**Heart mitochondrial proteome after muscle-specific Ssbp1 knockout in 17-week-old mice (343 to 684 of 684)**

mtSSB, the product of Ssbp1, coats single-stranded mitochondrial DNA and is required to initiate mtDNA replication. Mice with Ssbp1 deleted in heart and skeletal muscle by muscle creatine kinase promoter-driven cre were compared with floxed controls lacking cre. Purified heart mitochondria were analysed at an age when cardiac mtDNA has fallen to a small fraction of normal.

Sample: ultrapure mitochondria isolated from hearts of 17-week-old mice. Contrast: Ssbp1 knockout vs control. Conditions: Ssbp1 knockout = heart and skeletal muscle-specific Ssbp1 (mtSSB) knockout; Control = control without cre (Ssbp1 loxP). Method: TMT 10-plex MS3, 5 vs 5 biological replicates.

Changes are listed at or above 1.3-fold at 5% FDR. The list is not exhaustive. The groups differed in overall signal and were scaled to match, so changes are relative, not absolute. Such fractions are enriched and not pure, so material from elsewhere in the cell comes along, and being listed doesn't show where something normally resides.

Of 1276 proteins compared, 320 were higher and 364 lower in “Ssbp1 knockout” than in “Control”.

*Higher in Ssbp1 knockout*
gene	protein_id	description	factor
Glrx5	Q80Y14	Glutaredoxin-related protein 5, mitochondrial	1.7x
Myh7	Q91Z83	Myosin-7	1.7x
Timm44	O35857	Mitochondrial import inner membrane translocase subunit TIM44	1.7x
Vdac2	Q60930	Non-selective voltage-gated ion channel VDAC2	1.7x
Agk	Q9ESW4	Acylglycerol kinase, mitochondrial	1.7x
Macf1	Q9QXZ0	Microtubule-actin cross-linking factor 1, isoforms 1/2/3/4	1.7x
Pus1	Q9WU56	Pseudouridylate synthase 1 homolog	1.6x
Timm10b	Q9WV96	Mitochondrial import inner membrane translocase subunit Tim10 B	1.6x
Mrpl10	Q3TBW2	Large ribosomal subunit protein uL10m	1.6x
Ccdc51	Q3URS9	Mitochondrial potassium channel	1.6x
Hk2	O08528	Hexokinase-2	1.6x
Xpnpep3	B7ZMP1	Xaa-Pro aminopeptidase 3	1.6x
Abhd10	Q6PE15	Palmitoyl-protein thioesterase ABHD10, mitochondrial	1.6x
Oxct1	Q9D0K2	Succinyl-CoA:3-ketoacid coenzyme A transferase 1, mitochondrial	1.6x
Picalm	Q7M6Y3	Phosphatidylinositol-binding clathrin assembly protein	1.6x
Dnaja3	Q99M87	DnaJ homolog subfamily A member 3, mitochondrial	1.6x
Got1	P05201	Aspartate aminotransferase, cytoplasmic	1.6x
Wars2	Q9CYK1	Tryptophan--tRNA ligase, mitochondrial	1.6x
Rplp2	P99027	Large ribosomal subunit protein P2	1.6x
Eef1a1	P10126	Elongation factor 1-alpha 1	1.6x
Mcat	Q8R3F5	Malonyl-CoA-acyl carrier protein transacylase, mitochondrial	1.6x
Mvp	Q9EQK5	Major vault protein	1.6x
Txn2	P97493	Thioredoxin, mitochondrial	1.6x
Pdhb	Q9D051	Pyruvate dehydrogenase E1 component subunit beta, mitochondrial	1.6x
Lyrm9	Q3UN90	LYR motif-containing protein 9	1.6x
Rpl5	P47962	Large ribosomal subunit protein uL18	1.6x
Phb2	O35129	Prohibitin-2	1.6x
Abcb7	Q61102	Iron-sulfur clusters transporter ABCB7, mitochondrial	1.6x
Immp2l	Q8BPT6	Mitochondrial inner membrane protease subunit 2	1.6x
P33monox	Q9DBN4	Putative monooxygenase p33MONOX	1.6x
Ndufaf8	A2AMZ4	NADH dehydrogenase [ubiquinone] 1 alpha subcomplex assembly factor 8	1.6x
Cryzl2	Q3UNZ8	Quinone oxidoreductase-like protein 2	1.6x
Cox19	Q8K0C8	Cytochrome c oxidase assembly protein COX19	1.6x
Vdac3	Q60931	Non-selective voltage-gated ion channel VDAC3	1.6x
Aco2	Q99KI0	Aconitate hydratase, mitochondrial	1.6x
Akr1a1	Q9JII6	Aldo-keto reductase family 1 member A1	1.6x
Mrpl12	Q9DB15	Large ribosomal subunit protein bL12m	1.6x
Tomm70	Q9CZW5	Mitochondrial import receptor subunit TOM70	1.6x
Aars2	Q14CH7	Alanine--tRNA ligase, mitochondrial	1.6x
Iars2	Q8BIJ6	Isoleucine--tRNA ligase, mitochondrial	1.6x
Nln	Q91YP2	Neurolysin, mitochondrial	1.6x
Fkbp8	O35465	Peptidyl-prolyl cis-trans isomerase FKBP8	1.5x
Stx17	Q9D0I4	Syntaxin-17	1.5x
Ndufaf2	Q59J78	NADH dehydrogenase [ubiquinone] 1 alpha subcomplex assembly factor 2	1.5x
Glud1	P26443	Glutamate dehydrogenase 1, mitochondrial	1.5x
Dlat	Q8BMF4	Dihydrolipoyllysine-residue acetyltransferase component of pyruvate dehydrogenase complex, mitochondrial	1.5x
Q8VE95	Q8VE95	UPF0598 protein C8orf82 homolog	1.5x
Pdha1	P35486	Pyruvate dehydrogenase E1 component subunit alpha, somatic form, mitochondrial	1.5x
Fahd1	Q8R0F8	Oxaloacetate tautomerase FAHD1, mitochondrial	1.5x
Dnajc11	Q5U458	DnaJ homolog subfamily C member 11	1.5x
Ptpmt1	Q66GT5	Phosphatidylglycerophosphatase and protein-tyrosine phosphatase 1	1.5x
Rbm3	O89086	RNA-binding protein 3	1.5x
Tdrkh	Q80VL1	Tudor and KH domain-containing protein	1.5x
Serhl	Q9EPB5	Serine hydrolase-like protein	1.5x
Naxd	Q9CZ42	ATP-dependent (S)-NAD(P)H-hydrate dehydratase	1.5x
Pdcd5	P56812	Programmed cell death protein 5	1.5x
Hagh	Q99KB8	Hydroxyacylglutathione hydrolase, mitochondrial	1.5x
Slc30a9	Q5IRJ6	Proton-coupled zinc antiporter SLC30A9, mitochondrial	1.5x
Phb1	P67778	Prohibitin 1	1.5x
Tstd3	Q9D0B5	Thiosulfate sulfurtransferase/rhodanese-like domain-containing protein 3	1.5x
Mpc2	Q9D023	Mitochondrial pyruvate carrier 2	1.5x
Adck1	Q9D0L4	AarF domain-containing protein kinase 1	1.5x
Hspb1	P14602	Heat shock protein beta-1	1.5x
Coa3	Q9D2R6	Cytochrome c oxidase assembly factor 3 homolog, mitochondrial	1.5x
Atpaf1	Q811I0	ATP synthase mitochondrial F1 complex assembly factor 1	1.5x
Rab2a/Rab2b	P53994	Ras-related protein Rab-2A	1.5x
Dnajc19	Q9CQV7	Mitochondrial import inner membrane translocase subunit TIM14	1.5x
Grhpr	Q91Z53	Glyoxylate reductase/hydroxypyruvate reductase	1.5x
Ccs	Q9WU84	Copper chaperone for superoxide dismutase	1.5x
Dbi	P31786	Acyl-CoA-binding protein	1.5x
Cox10	Q8CFY5	Protoheme IX farnesyltransferase, mitochondrial	1.5x
Rps4x	P62702	Small ribosomal subunit protein eS4	1.5x
Mthfs	Q9D110	5-formyltetrahydrofolate cyclo-ligase	1.5x
Acad9	Q8JZN5	Complex I assembly factor ACAD9, mitochondrial	1.5x
Naxe	Q8K4Z3	NAD(P)H-hydrate epimerase	1.5x
Pkm	P52480	Pyruvate kinase PKM	1.5x
Pdhx	Q8BKZ9	Pyruvate dehydrogenase protein X component, mitochondrial	1.5x
Aimp1	P31230	Aminoacyl tRNA synthase complex-interacting multifunctional protein 1	1.5x
Rpl11	Q9CXW4	Large ribosomal subunit protein uL5	1.5x
Rab18	P35293	Ras-related protein Rab-18	1.5x
Acyp2	P56375	Acylphosphatase-2	1.5x
Micu2	Q8CD10	Calcium uptake protein 2, mitochondrial	1.5x
Gfm2	Q8R2Q4	Ribosome-releasing factor 2, mitochondrial	1.5x
Nadk2	Q8C5H8	NAD kinase 2, mitochondrial	1.5x
Rida	P52760	2-iminobutanoate/2-iminopropanoate deaminase	1.5x
Slc25a10	Q9QZD8	Mitochondrial dicarboxylate carrier	1.5x
Cbr4	Q91VT4	3-oxoacyl-[acyl-carrier-protein] reductase	1.5x
Rpusd3	Q14AI6	Mitochondrial mRNA pseudouridine synthase Rpusd3	1.4x
Pars2	Q8CFI5	Probable proline--tRNA ligase, mitochondrial	1.4x
Gm55359	A0A2I3BQS8	Predicted gene, 55359	1.4x
Ppib	P24369	Peptidyl-prolyl cis-trans isomerase B	1.4x
Pnpt1	Q8K1R3	Polyribonucleotide nucleotidyltransferase 1, mitochondrial	1.4x
Dnlz	Q9D113	DNL-type zinc finger protein	1.4x
Dtd1	Q9DD18	D-aminoacyl-tRNA deacylase 1	1.4x
Gatc	Q8CBY0	Glutamyl-tRNA(Gln) amidotransferase subunit C, mitochondrial	1.4x
Timm9	Q9WV98	Mitochondrial import inner membrane translocase subunit Tim9	1.4x
Ndufaf7	Q9CWG8	Protein arginine methyltransferase NDUFAF7, mitochondrial	1.4x
Lyrm4	Q8K215	LYR motif-containing protein 4	1.4x
Ndufaf5	A2APY7	Arginine-hydroxylase NDUFAF5, mitochondrial	1.4x
Tmem126a	Q9D8Y1	Transmembrane protein 126A	1.4x
Pitrm1	Q8K411	Presequence protease, mitochondrial	1.4x
Hibch	Q8QZS1	3-hydroxyisobutyryl-CoA hydrolase, mitochondrial	1.4x
Acsf3	Q3URE1	Malonate--CoA ligase ACSF3, mitochondrial	1.4x
Pcmt1	P23506	Protein-L-isoaspartate(D-aspartate) O-methyltransferase	1.4x
Timm50	Q9D880	Mitochondrial import inner membrane translocase subunit TIM50	1.4x
Timm17a	Q9Z0V8	Mitochondrial import inner membrane translocase subunit Tim17-A	1.4x
Sars2	Q9JJL8	Serine--tRNA ligase, mitochondrial	1.4x
Gatb	Q99JT1	Glutamyl-tRNA(Gln) amidotransferase subunit B, mitochondrial	1.4x
Smpx	Q9DC77	Small muscular protein	1.4x
Coasy	Q9DBL7	Bifunctional coenzyme A synthase	1.4x
Txn	P10639	Thioredoxin	1.4x
Nit1	Q8VDK1	Deaminated glutathione amidase	1.4x
Abhd11	Q8K4F5	sn-1-specific diacylglycerol lipase ABHD11	1.4x
Erp29	P57759	Endoplasmic reticulum resident protein 29	1.4x
Rab5c	P35278	Ras-related protein Rab-5C	1.4x
Mcur1	Q9CXD6	Mitochondrial calcium uniporter regulator 1	1.4x
Nudt9	Q8BVU5	ADP-ribose pyrophosphatase, mitochondrial	1.4x
Ociad1	Q9CRD0	OCIA domain-containing protein 1	1.4x
Fdx1	P46656	Adrenodoxin, mitochondrial	1.4x
Rplp1	P47955	Large ribosomal subunit protein P1	1.4x
Idh3a	Q9D6R2	Isocitrate dehydrogenase [NAD] subunit alpha, mitochondrial	1.4x
Rab12	P35283	Ras-related protein Rab-12	1.4x
Trmt10c	Q3UFY8	tRNA methyltransferase 10 homolog C	1.4x
Uqcc5	Q8C1Q6	Ubiquinol-cytochrome c reductase complex assembly factor 5	1.4x
Nme2	Q01768	Nucleoside diphosphate kinase B	1.4x
Smim20	D3Z7Q2	Small integral membrane protein 20	1.4x
Atpsckmt	Q9D1Z3	ATP synthase subunit C lysine N-methyltransferase	1.3x
Bcs1l	Q9CZP5	Mitochondrial chaperone BCS1	1.3x
Lrpap1	P55302	Alpha-2-macroglobulin receptor-associated protein	1.3x
Dnajc4	Q9D844	DnaJ homolog subfamily C member 4	1.3x
Pgam2	O70250	Phosphoglycerate mutase 2	1.3x
Mrm3	Q5ND52	rRNA methyltransferase 3, mitochondrial	1.3x
Hscb	Q8K3A0	Iron-sulfur cluster co-chaperone protein HscB	1.3x
Atp1b1	P14094	Sodium/potassium-transporting ATPase subunit beta-1	1.3x
Taco1	Q8K0Z7	Translational activator of cytochrome c oxidase 1	1.3x
Lias	Q99M04	Lipoyl synthase, mitochondrial	1.3x
Dhrs7b	Q99J47	Dehydrogenase/reductase SDR family member 7B	1.3x
Lyrm1	Q9CQB7	LYR motif-containing protein 1	1.3x
Ak4	Q9WUR9	Adenylate kinase 4, mitochondrial	1.3x
Rock2	P70336	Rho-associated protein kinase 2	1.3x
Ears2	Q9CXJ1	Nondiscriminating glutamyl-tRNA synthetase EARS2, mitochondrial	1.3x
Mtpap	Q9D0D3	Poly(A) RNA polymerase, mitochondrial	1.3x
Clybl	Q8R4N0	Citramalyl-CoA lyase, mitochondrial	1.3x
Mtfmt	Q9D799	Methionyl-tRNA formyltransferase, mitochondrial	1.3x
Iba57	Q8CAK1	Iron-sulfur cluster assembly factor IBA57, mitochondrial	1.3x
Gpt2	Q8BGT5	Alanine aminotransferase 2	1.3x
Hsd17b10	Q99N15	3-hydroxyacyl-CoA dehydrogenase type-2	1.3x
Nubpl	Q9CWD8	Iron-sulfur cluster transfer protein NUBPL	1.3x
Rps13	P62301	Small ribosomal subunit protein uS15	1.3x

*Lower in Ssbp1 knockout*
gene	accession	description	factor
Mrpl2	Q9D773	Large ribosomal subunit protein uL2m	2x
Col1a1	P11087	Collagen alpha-1(I) chain	2x
Lmnb2	P21619	Lamin-B2	2x
Mrpl52	Q9D0Y8	Large ribosomal subunit protein mL52	2x
Cox16	Q9CR63	Cytochrome c oxidase assembly protein COX16 homolog, mitochondrial	2x
Coq3	Q8BMS4	Ubiquinone biosynthesis O-methyltransferase, mitochondrial	2x
Mrps33	Q9D2R8	Small ribosomal subunit protein mS33	2x
Mrpl38	Q8K2M0	Large ribosomal subunit protein mL38	2x
Mrpl39	Q9JKF7	Large ribosomal subunit protein mL39	2x
Mtfr1	Q99MB2	Mitochondrial fission regulator 1	2x
Prdx1	P35700	Peroxiredoxin-1	2x
Col6a2	Q02788	Collagen alpha-2(VI) chain	2x
Acsm5	Q8BGA8	Acyl-coenzyme A synthetase ACSM5, mitochondrial	2x
Mrps15	Q9DC71	Small ribosomal subunit protein uS15m	2x
Aldh4a1	Q8CHT0	Delta-1-pyrroline-5-carboxylate dehydrogenase, mitochondrial	2x
Clu	Q06890	Clusterin	2x
Coq9	Q8K1Z0	Ubiquinone biosynthesis protein COQ9, mitochondrial	2x
Rpia	P47968	Ribose-5-phosphate isomerase	1.9x
Mrpl1	Q99N96	Large ribosomal subunit protein uL1m	1.9x
Anxa2	P07356	Annexin A2	1.9x
Myh8	P13542	Myosin-8	1.9x
Cavin2	Q63918	Caveolae-associated protein 2	1.9x
Smim26	Q3V460	Gene model 561, (NCBI)	1.9x
Ank1	Q02357	Ankyrin-1	1.9x
Dnm1l	Q8K1M6	Dynamin-1-like protein	1.9x
Mrpl16	Q99N93	Large ribosomal subunit protein uL16m	1.9x
Spr	G3UXX3	Sepiapterin reductase	1.9x
Aldh6a1	Q9EQ20	Methylmalonate-semialdehyde/malonate-semialdehyde dehydrogenase [acylating], mitochondrial	1.9x
Tmem143	Q8VD26	Transmembrane protein 143	1.9x
Eml1	Q05BC3	Echinoderm microtubule-associated protein-like 1	1.9x
Kif5b	Q61768	Kinesin-1 heavy chain	1.9x
Mrpl13	Q9D1P0	Large ribosomal subunit protein uL13m	1.9x
Chchd7	Q8K2Q5	Coiled-coil-helix-coiled-coil-helix domain-containing protein 7	1.9x
Mfn1	Q811U4	Mitofusin-1	1.8x
Lamb2	Q61292	Laminin subunit beta-2	1.8x
Gtpbp10	Q8K013	GTP-binding protein 10	1.8x
Atp5pd	Q9DCX2	ATP synthase peripheral stalk subunit d, mitochondrial	1.8x
Ndufa4l2	Q4FZG9	NADH dehydrogenase [ubiquinone] 1 alpha subcomplex subunit 4-like 2	1.8x
Ckm	P07310	Creatine kinase M-type	1.8x
Mrpl48	Q8JZS9	Large ribosomal subunit protein mL48	1.8x
Ech1	O35459	Delta(3,5)-Delta(2,4)-dienoyl-CoA isomerase, mitochondrial	1.8x
Aldh9a1	Q9JLJ2	4-trimethylaminobutyraldehyde dehydrogenase	1.8x
Actc1/Acta2/Acta1/…	P68033	Actin, alpha cardiac muscle 1	1.8x
Mcee	Q9D1I5	Methylmalonyl-CoA epimerase, mitochondrial	1.8x
Ppt1	O88531	Palmitoyl-protein thioesterase 1	1.8x
Chchd1	Q9CQA6	Small ribosomal subunit protein mS37	1.8x
Rars2	Q3U186	Probable arginine--tRNA ligase, mitochondrial	1.8x
Mrps2	Q924T2	Small ribosomal subunit protein uS2m	1.8x
Sptan1	P16546	Spectrin alpha chain, non-erythrocytic 1	1.8x
Hspb7	P35385	Heat shock protein beta-7	1.8x
Ehd2	Q8BH64	EH domain-containing protein 2	1.8x
Vim	P20152	Vimentin	1.8x
Higd1a	Q9JLR9	HIG1 domain family member 1A, mitochondrial	1.7x
Serpina1c/Serpina1a	Q00896	Alpha-1-antitrypsin 1-3	1.7x
Nsfl1c	Q9CZ44	NSFL1 cofactor p47	1.7x
Lpl	P11152	Lipoprotein lipase	1.7x
Ktn1	Q61595	Kinectin	1.7x
Coq8a	Q60936	Atypical kinase COQ8A, mitochondrial	1.7x
Aldh2	P47738	Aldehyde dehydrogenase, mitochondrial	1.7x
Apoe	P08226	Apolipoprotein E	1.7x
Dync1li2	Q6PDL0	Cytoplasmic dynein 1 light intermediate chain 2	1.7x
Paics	Q9DCL9	Bifunctional phosphoribosylaminoimidazole carboxylase/phosphoribosylaminoimidazole succinocarboxamide synthetase	1.7x
Gcdh	Q60759	Glutaryl-CoA dehydrogenase, mitochondrial	1.7x
Mb	P04247	Myoglobin	1.7x
Mrps9	Q9D7N3	Small ribosomal subunit protein uS9m	1.7x
Mrps31	Q61733	Small ribosomal subunit protein mS31	1.7x
Msrb2	Q78J03	Methionine-R-sulfoxide reductase B2, mitochondrial	1.7x
Tafazzin	Q91WF0	Tafazzin	1.7x
Acsl1	P41216	Long-chain-fatty-acid--CoA ligase 1	1.7x
Acad10	Q8K370	Acyl-CoA dehydrogenase family member 10	1.7x
Mrps17	Q9CQE3	Small ribosomal subunit protein uS17m	1.7x
Mrps23	Q8VE22	Small ribosomal subunit protein mS23	1.7x
Sptbn1	Q62261	Spectrin beta chain, non-erythrocytic 1	1.7x
Mrpl14	Q9D1I6	Large ribosomal subunit protein uL14m	1.7x
Anxa6	P14824	Annexin A6	1.7x
Tbrg4	Q91YM4	FAST kinase domain-containing protein 4	1.7x
Tomm34	Q9CYG7	Mitochondrial import receptor subunit TOM34	1.7x
Mcrip2	Q9CQB2	MAPK regulated corepressor interacting protein 2	1.7x
Fabp4	P04117	Fatty acid-binding protein, adipocyte	1.7x
Dpysl2	O08553	Dihydropyrimidinase-related protein 2	1.7x
Mdh1	P14152	Malate dehydrogenase, cytoplasmic	1.7x
Dcn	P28654	Decorin	1.7x
Mrpl40	Q9Z2Q5	Large ribosomal subunit protein mL40	1.6x
Pf4	Q9Z126	Platelet factor 4	1.6x
Mrps22	Q9CXW2	Small ribosomal subunit protein mS22	1.6x
Eno3	P21550	Beta-enolase	1.6x
Flna	Q8BTM8	Filamin-A	1.6x
Apoa1	Q00623	Apolipoprotein A-I	1.6x
Clint1	Q99KN9	Clathrin interactor 1	1.6x
Mtch1	Q791T5	Mitochondrial carrier homolog 1	1.6x
Coq6	Q8R1S0	Ubiquinone biosynthesis monooxygenase COQ6, mitochondrial	1.6x
Bckdk	O55028	Branched-chain alpha-ketoacid dehydrogenase kinase	1.6x
Eef1d	P57776	Elongation factor 1-delta	1.6x
Mrps28	Q9CY16	Small ribosomal subunit protein bS1m	1.6x
Dglucy	Q8BH86	D-glutamate cyclase, mitochondrial	1.6x
Mrps35	Q8BJZ4	Small ribosomal subunit protein mS35	1.6x
Mrpl15	Q9CPR5	Large ribosomal subunit protein uL15m	1.6x
Reep5	G3X8R0	Receptor expression-enhancing protein	1.6x
Pyurf	Q9D1C3	Protein preY, mitochondrial	1.6x
Mrpl3	Q99N95	Large ribosomal subunit protein uL3m	1.6x
Mrpl19	Q9D338	Large ribosomal subunit protein bL19m	1.6x
Bag3	Q9JLV1	BAG family molecular chaperone regulator 3	1.6x
Tpm4	Q6IRU2	Tropomyosin alpha-4 chain	1.6x
Mrps30	Q9D0G0	Large ribosomal subunit protein mL65	1.6x
Thnsl1	Q8BH55	Threonine synthase-like 1	1.6x
Q6PIU9	Q6PIU9	Uncharacterized protein FLJ45252 homolog	1.6x
Tha1	Q6XPS7	L-threonine aldolase	1.6x
Mrpl49	Q9CQ40	Large ribosomal subunit protein mL49	1.6x
Mrpl28	Q9D1B9	Large ribosomal subunit protein bL28m	1.6x
Mrps25	Q9D125	Small ribosomal subunit protein mS25	1.6x
Micos10	Q7TNS2	MICOS complex subunit Mic10	1.6x
Ran	P62827	GTP-binding nuclear protein Ran	1.6x
Phyh	O35386	Phytanoyl-CoA dioxygenase, peroxisomal	1.6x
Rpl32/Rpl32-ps	P62911	Large ribosomal subunit protein eL32	1.5x
Vapb	Q9QY76	Vesicle-associated membrane protein-associated protein B	1.5x
Aamdc	Q8R0P4	Mth938 domain-containing protein	1.5x
Mrps10	Q80ZK0	Small ribosomal subunit protein uS10m	1.5x
Mrpl41	Q9CQN7	Large ribosomal subunit protein mL41	1.5x
Plin4	O88492	Perilipin-4	1.5x
Acadsb	Q9DBL1	Short/branched chain specific acyl-CoA dehydrogenase, mitochondrial	1.5x
Mrps18b	Q99N84	Small ribosomal subunit protein mS40	1.5x
Hspg2	Q05793	Basement membrane-specific heparan sulfate proteoglycan core protein	1.5x
Rpl3	P27659	Large ribosomal subunit protein uL3	1.5x
Mtus1	Q5HZI1	Microtubule-associated tumor suppressor 1 homolog	1.5x
Tkt	P40142	Transketolase	1.5x
Mrpl22	Q8BU88	Large ribosomal subunit protein uL22m	1.5x
Slc25a42	Q8R0Y8	Mitochondrial coenzyme A transporter SLC25A42	1.5x
Mrps6	P58064	Small ribosomal subunit protein bS6m	1.5x
Serpina1d	Q00897	Alpha-1-antitrypsin 1-4	1.5x
Aldoa	P05064	Fructose-bisphosphate aldolase A	1.5x
Coq7	P97478	NADPH-dependent 3-demethoxyubiquinone 3-hydroxylase, mitochondrial	1.5x
Des	P31001	Desmin	1.5x
Abcb8	Q9CXJ4	Mitochondrial potassium channel ATP-binding subunit	1.5x
Rps3	P62908	Small ribosomal subunit protein uS3	1.5x
Mrpl34	Q99N91	Large ribosomal subunit protein bL34m	1.5x
Mtfp1	Q9CRB8	Mitochondrial fission process protein 1	1.5x
Cav1	P49817	Caveolin-1	1.5x
Mterf4	Q8BVN4	Transcription termination factor 4, mitochondrial	1.5x
Dmd	P11531	Dystrophin	1.5x
Fech	P22315	Ferrochelatase, mitochondrial	1.5x
Mrpl50	Q8VDT9	Large ribosomal subunit protein mL50	1.5x
Pdcd6ip	Q9WU78	Programmed cell death 6-interacting protein	1.5x
Cox20	Q9D7J4	Cytochrome c oxidase assembly protein COX20, mitochondrial	1.5x
Eef1b	O70251	Elongation factor 1-beta	1.5x
Mrpl46	Q9EQI8	Large ribosomal subunit protein mL46	1.5x
Mrpl32	Q9DCI9	Large ribosomal subunit protein bL32m	1.5x
Hnrnph2/Hnrnph1	P70333	Heterogeneous nuclear ribonucleoprotein H2	1.5x
Dbt	P53395	Lipoamide acyltransferase component of branched-chain alpha-keto acid dehydrogenase complex, mitochondrial	1.5x
Mrpl4	Q9DCU6	Large ribosomal subunit protein uL4m	1.5x
Glrx2	Q923X4	Glutaredoxin-2, mitochondrial	1.5x
Mrpl24	Q9CQ06	Large ribosomal subunit protein uL24m	1.5x
Atp5me	Q06185	ATP synthase F(0) complex subunit e, mitochondrial	1.4x
Mrps26	Q80ZS3	Small ribosomal subunit protein mS26	1.4x
Hnrnpk	P61979	Heterogeneous nuclear ribonucleoprotein K	1.4x
Gstk1	Q9DCM2	Glutathione S-transferase kappa 1	1.4x
Macrod1	Q922B1	ADP-ribose glycohydrolase MACROD1	1.4x
Slc27a1	Q60714	Long-chain fatty acid transport protein 1	1.4x
Mrps24	Q9CQV5	Small ribosomal subunit protein uS3m	1.4x
Atp5mf	P56135	ATP synthase F(0) complex subunit f, mitochondrial	1.4x
Slk	O54988	STE20-like serine/threonine-protein kinase	1.4x
Tefm	Q5SSK3	Transcription elongation factor, mitochondrial	1.4x
Acad12	D3Z7X0	Acyl-Coenzyme A dehydrogenase family, member 12	1.4x
Cisd3	B1AR13	CDGSH iron-sulfur domain-containing protein 3, mitochondrial	1.4x
Cryz	P47199	Quinone oxidoreductase	1.4x
Epb41l2	A0A1W2P7I2	Erythrocyte membrane protein band 4.1 like 2	1.4x
Snd1	Q78PY7	Staphylococcal nuclease domain-containing protein 1	1.4x
Dap3	Q9ER88	Small ribosomal subunit protein mS29	1.4x
Pcbp1	P60335	Poly(rC)-binding protein 1	1.4x
Endog	O08600	Endonuclease G, mitochondrial	1.4x
Synj2bp	Q9D6K5	Synaptojanin-2-binding protein	1.4x
Mrpl21	Q9D1N9	Large ribosomal subunit protein bL21m	1.4x
TCAIM	Q66JZ4	T-cell activation inhibitor, mitochondrial	1.4x
Mrpl47	Q8K2Y7	Large ribosomal subunit protein uL29m	1.4x
Pnkd	A0A0R4J1J1	Paroxysmal nonkinesiogenic dyskinesia	1.4x
Gstm1	P10649	Glutathione S-transferase Mu 1	1.4x
Nit2	Q9JHW2	Omega-amidase NIT2	1.4x
Prelp	Q9JK53	Prolargin	1.4x
Aurkaip1	Q9DCJ7	Small ribosomal subunit protein mS38	1.4x
Dnajc28	Q8VCE1	DnaJ homolog subfamily C member 28	1.4x
Coq5	Q9CXI0	2-methoxy-6-polyprenyl-1,4-benzoquinol methylase, mitochondrial	1.4x
Emc2	Q9CRD2	ER membrane protein complex subunit 2	1.3x
Auh	Q9JLZ3	Methylglutaconyl-CoA hydratase, mitochondrial	1.3x
Mrps7	Q80X85	Small ribosomal subunit protein uS7m	1.3x
Bcat2	O35855	Branched-chain-amino-acid aminotransferase, mitochondrial	1.3x
Fundc2	Q9D6K8	FUN14 domain-containing protein 2	1.3x
Maob	Q8BW75	Amine oxidase [flavin-containing] B	1.3x
Rtn4ip1	Q924D0	NAD(P)H oxidoreductase RTN4IP1, mitochondrial	1.3x
Mccc2	Q3ULD5	Methylcrotonoyl-CoA carboxylase beta chain, mitochondrial	1.3x
Mrpl43	Q99N89	Large ribosomal subunit protein mL43	1.3x
Bcl2l13	P59017	Bcl-2-like protein 13	1.3x
Bsg	P18572	Basigin	1.3x
Mrpl23	O35972	Large ribosomal subunit protein uL23m	1.3x
Echdc3	Q9D7J9	Enoyl-CoA hydratase domain-containing protein 3, mitochondrial	1.3x